## GlcCer 42:1

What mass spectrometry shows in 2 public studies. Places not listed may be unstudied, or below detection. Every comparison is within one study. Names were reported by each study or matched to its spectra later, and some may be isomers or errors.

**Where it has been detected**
- Hep3B cells (Homo sapiens) [1 study]
- lung airways (Mus musculus) [1 study]

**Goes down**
- oleic acid (24 h) vs basal medium, in wild-type PNPLA3 cells — human Hep3B cells expressing wild-type PNPLA3 — 3.6x (n=12)
- oleic acid (24 h) vs basal medium, in PNPLA3(I148M) cells — human Hep3B cells expressing PNPLA3(I148M) — 3x (n=12)